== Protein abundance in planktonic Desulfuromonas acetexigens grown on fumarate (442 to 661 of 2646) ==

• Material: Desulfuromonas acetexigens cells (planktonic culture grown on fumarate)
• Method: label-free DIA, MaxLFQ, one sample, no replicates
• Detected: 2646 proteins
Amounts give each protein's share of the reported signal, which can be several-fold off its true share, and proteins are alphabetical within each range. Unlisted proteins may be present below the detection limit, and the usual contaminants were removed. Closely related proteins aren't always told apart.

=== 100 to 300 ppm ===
adk (Adenylate kinase); amrA (AmmeMemoRadiSam system protein A); argB (Acetylglutamate kinase); argH (Argininosuccinate lyase); cas7c (Type I-C CRISPR-associated protein Cas7/Csd2); clpX (ATP-dependent Clp protease ATP-binding subunit ClpX); coaBC (Coenzyme A biosynthesis bifunctional protein CoaBC); cysS (Cysteine--tRNA ligase).
dapA (4-hydroxy-tetrahydrodipicolinate synthase); ddl (D-alanine--D-alanine ligase); deaD (ATP-dependent RNA helicase DeaD); ettA (Energy-dependent translational throttle protein EttA); fabD (Malonyl CoA-acyl carrier protein transacylase); fabF (3-oxoacyl-[acyl-carrier-protein] synthase 2); fabZ (3-hydroxyacyl-[acyl-carrier-protein] dehydratase FabZ); fbp (Fructose-1,6-bisphosphatase class 1).
ffh (Signal recognition particle protein); FL622_00065 (Insulinase family protein); FL622_00070 (Insulinase family protein); FL622_00290 (ABC transporter ATP-binding protein); FL622_00330 (Hsp70 family protein); FL622_00335 (Hsp70 family protein); FL622_00345 (DUF4340 domain-containing protein); FL622_00360 (Thiol:disulfide interchange protein).
FL622_00565 (Universal stress protein); FL622_00650 (Thioredoxin family protein); FL622_00670 (Pyridoxal phosphate-dependent aminotransferase); FL622_00745 (Anti-sigma factor antagonist); FL622_00790 (NAD-dependent epimerase); FL622_00795 (UDP-glucose 6-dehydrogenase); FL622_00885 (Aldehyde ferredoxin oxidoreductase); FL622_00970 (AMP-binding protein).
FL622_01165 (Chemotaxis protein CheW); FL622_01175 (Purine-binding chemotaxis protein CheW); FL622_01370 (AsmA family protein); FL622_01755 (Stage 0 sporulation family protein); FL622_02050 (Porin); FL622_02180 (2-oxoglutarate oxidoreductase); FL622_02230 (Uncharacterized protein); FL622_02235 (Cation transporter).
FL622_02320 (M42 family metallopeptidase); FL622_02950 (Sigma-54-dependent Fis family transcriptional regulator); FL622_02960 (Sigma-54-dependent Fis family transcriptional regulator); FL622_03260 (Glycine betaine ABC transporter substrate-binding protein); FL622_03410 (4Fe-4S dicluster domain-containing protein); FL622_03435 (EAL domain-containing protein); FL622_03600 (DUF3365 domain-containing protein); FL622_03655 (DUF4388 domain-containing protein).
FL622_03685 (D-3-phosphoglycerate dehydrogenase); FL622_03770 (GTP cyclohydrolase 1 type 2 homolog); FL622_03950 (Dihydrolipoamide acetyltransferase component of pyruvate dehydrogenase complex); FL622_04015 (Response regulator transcription factor); FL622_04185 (DUF4136 domain-containing protein); FL622_04265 (SPOR domain-containing protein); FL622_04365 (endopeptidase La); FL622_04420 (2-oxo acid dehydrogenase subunit E2).
FL622_04635 (Phenylacetate--CoA ligase family protein); FL622_04705 (peptidoglycan lytic exotransglycosylase); FL622_04740 (MBL fold metallo-hydrolase); FL622_04955 (Phosphate/phosphite/phosphonate ABC transporter substrate-binding protein); FL622_05120 (Lecithin:cholesterol acyltransferase); FL622_05205 (Type I polyketide synthase); FL622_05495 (Histidine triad nucleotide-binding protein); FL622_05500 (AAA family ATPase).
FL622_05825 (inorganic diphosphatase); FL622_05930 (NAD(P)-dependent oxidoreductase); FL622_05950 (Dimethylmenaquinone methyltransferase); FL622_06040 (Glycosyltransferase); FL622_06160 (ABC transporter ATP-binding protein); FL622_06165 (Lipoprotein-releasing ABC transporter permease subunit); FL622_06235 (MotA/TolQ/ExbB proton channel family protein); FL622_06260 (P-II family nitrogen regulator).
FL622_06565 (Helix-turn-helix domain-containing protein); FL622_06620 (Ribonuclease D); FL622_06810 (FecR protein domain-containing protein); FL622_06940 (FlgD Ig-like domain-containing protein); FL622_07115 (histidine kinase); FL622_07145 (NAD-dependent malic enzyme); FL622_07255 (Uncharacterized protein); FL622_07275 (N-acylneuraminate-9-phosphate synthase).
FL622_07565 (GerMN domain-containing protein); FL622_07570 (Methionine synthase); FL622_07675 (Type II secretion system protein M); FL622_07680 (GspL periplasmic domain-containing protein); FL622_07725 (PDZ domain-containing protein); FL622_07750 (Periplasmic heavy metal sensor); FL622_07995 (Hsp20/alpha crystallin family protein); FL622_08205 (HAMP domain-containing protein).
FL622_08455 (Response regulator transcription factor); FL622_08640 (Alanine--glyoxylate aminotransferase family protein); FL622_08730 (ATP-binding protein); FL622_08875 (Pyridine nucleotide-disulfide oxidoreductase); FL622_09020 (Roadblock/LC7 domain-containing protein); FL622_09075 (Tetratricopeptide repeat protein); FL622_09160 (Methyl-accepting transducer domain-containing protein); FL622_09485 (PilT/PilU family type 4a pilus ATPase).
FL622_09520 (aspartate-semialdehyde dehydrogenase); FL622_09570 (TlpA family protein disulfide reductase); FL622_09585 (PDZ domain-containing protein); FL622_09605 (Type II secretion system protein E); FL622_09675 (HD domain-containing protein); FL622_09735 (Lipoprotein SmpA/OmlA domain-containing protein); FL622_09815 (Split soret cytochrome c); FL622_09890 (Alkyl hydroperoxide reductase C).
FL622_10105 (Sigma-54-dependent Fis family transcriptional regulator); FL622_10220 (Phospho-2-dehydro-3-deoxyheptonate aldolase); FL622_10325 (PHP domain-containing protein); FL622_10365 (Universal stress protein); FL622_10520 (TonB C-terminal domain-containing protein); FL622_10545 (Glycosyltransferase); FL622_10575 (Penicillin-binding protein 1A); FL622_10695 (UbiD family decarboxylase).
FL622_10810 (RcnB family protein); FL622_11240 (Arsenic resistance protein); FL622_11285 (Peptidoglycan DD-metalloendopeptidase family protein); FL622_11295 (Complex I NDUFA9 subunit family protein); FL622_11480 (Ferritin); FL622_11640 (Radical SAM protein); FL622_11825 (Type 4 fimbrial biogenesis protein PilX N-terminal domain-containing protein); FL622_11980 (DUF3102 domain-containing protein).
FL622_11985 (Permease); FL622_12055 (TIGR00282 family metallophosphoesterase); FL622_12275 (N-acetyltransferase); FL622_12340 (Glyceraldehyde-3-phosphate dehydrogenase); FL622_12525 (LemA family protein); FL622_12550 (Lysozyme inhibitor); FL622_12795 (TIGR03016 family PEP-CTERM system-associated outer membrane protein); FL622_12805 (6-bladed beta-propeller).
FL622_12990 (DUF4388 domain-containing protein); FL622_13095 (Pilus assembly protein PilM); FL622_13215 (Helix-turn-helix domain-containing protein); FL622_13220 (Tetratricopeptide repeat protein); FL622_13230 (Sugar kinase); FL622_13320 (HDOD domain-containing protein); FL622_13545 (histidine kinase); FL622_13605 (Universal stress protein).
FL622_14220 (DUF1573 domain-containing protein); FL622_14245 (Ketoacyl-ACP synthase III); FL622_14920 (Cyclic nucleotide-binding domain-containing protein); FL622_15075 (HlyD family efflux transporter periplasmic adaptor subunit); FL622_15275 (Fibronectin type III domain-containing protein); FL622_15580 (FecR protein domain-containing protein); FL622_15645 (PDZ domain-containing protein); FL622_15675 (FprA family A-type flavoprotein).
FL622_15840 (Type II secretion system protein E); FL622_16060 (Peptidyl-prolyl cis-trans isomerase); FL622_16345 (DUF3014 domain-containing protein); FL622_16540 (PH domain-containing protein); FL622_16580 (Glycolate oxidase iron-sulfur subunit); FL622_16850 (2-hydroxyglutaryl-CoA dehydratase); fmt (Methionyl-tRNA formyltransferase); folE2 (GTP cyclohydrolase FolE2).
fsa (Probable transaldolase); ftsY (Signal recognition particle receptor FtsY); ftsZ (Cell division protein FtsZ); galE (UDP-glucose 4-epimerase); gatA (Glutamyl-tRNA(Gln) amidotransferase subunit A); gatB (Aspartyl/glutamyl-tRNA(Asn/Gln) amidotransferase subunit B); glmS (Glutamine--fructose-6-phosphate aminotransferase [isomerizing]); glmU (Bifunctional protein GlmU).
glnS (Glutamine--tRNA ligase); gltB (Glutamate synthase large subunit); gpmI (2,3-bisphosphoglycerate-independent phosphoglycerate mutase); gspE (Type II secretion system protein E); gspN (Type II secretion system protein GspN); hemA (Glutamyl-tRNA reductase); hemH (Ferrochelatase); hflC (Protein HflC).
hflK (Protein HflK); hisA (1-(5-phosphoribosyl)-5-[(5-phosphoribosylamino)methylideneamino] imidazole-4-carboxamide isomerase); hisD (Histidinol dehydrogenase); hisI (Histidine biosynthesis bifunctional protein HisIE); hldE (Bifunctional protein HldE); hybB (Ni/Fe-hydrogenase cytochrome b subunit); hypD (Hydrogenase maturation factor); ileS (Isoleucine--tRNA ligase).
kdsA (2-dehydro-3-deoxyphosphooctonate aldolase); kdsB (3-deoxy-manno-octulosonate cytidylyltransferase); leuS (Leucine--tRNA ligase); lon (Lon protease); lptC (LPS export ABC transporter periplasmic protein LptC); lpxC (UDP-3-O-acyl-N-acetylglucosamine deacetylase); metG (Methionine--tRNA ligase); mnmG (tRNA uridine 5-carboxymethylaminomethyl modification enzyme MnmG).
murC (UDP-N-acetylmuramate--L-alanine ligase); murE (UDP-N-acetylmuramoyl-L-alanyl-D-glutamate--2,6-diaminopimelate ligase); murF (UDP-N-acetylmuramoyl-tripeptide--D-alanyl-D-alanine ligase); nadA (Quinolinate synthase); nadC (nicotinate-nucleotide diphosphorylase (carboxylating)); nqrA (Na(+)-translocating NADH-quinone reductase subunit A); nqrC (Na(+)-translocating NADH-quinone reductase subunit C); nusG (Transcription termination/antitermination protein NusG).
pdxJ (Pyridoxine 5'-phosphate synthase); pepA (Probable cytosol aminopeptidase); pgi (Glucose-6-phosphate isomerase); pheA (Bifunctional chorismate mutase/prephenate dehydratase); proA (Gamma-glutamyl phosphate reductase); prsT (PEP-CTERM system TPR-repeat protein PrsT); purB (Adenylosuccinate lyase); purL (Phosphoribosylformylglycinamidine synthase subunit PurL).
pyrD (Dihydroorotate dehydrogenase); queD (6-carboxy-5,6,7,8-tetrahydropterin synthase); rbfA (Ribosome-binding factor A); rfbD (dTDP-4-dehydrorhamnose reductase); rhlB (ATP-dependent RNA helicase RhlB); rlmD (23S rRNA (Uracil(1939)-C(5))-methyltransferase RlmD); rlmKL (Ribosomal RNA large subunit methyltransferase K/L); rseP (Zinc metalloprotease).
rsfS (Ribosomal silencing factor RsfS); secE (Protein translocase subunit SecE); serS (Serine--tRNA ligase); speA (arginine decarboxylase); sucC (Succinate--CoA ligase); sucD (Succinate--CoA ligase); thiC (Phosphomethylpyrimidine synthase); thiG (Thiazole synthase).
typA (50S ribosomal subunit assembly factor BipA); ubiE (Ubiquinone/menaquinone biosynthesis C-methyltransferase UbiE); vorB (3-methyl-2-oxobutanoate dehydrogenase subunit VorB); ylqF (Ribosome biogenesis GTPase A).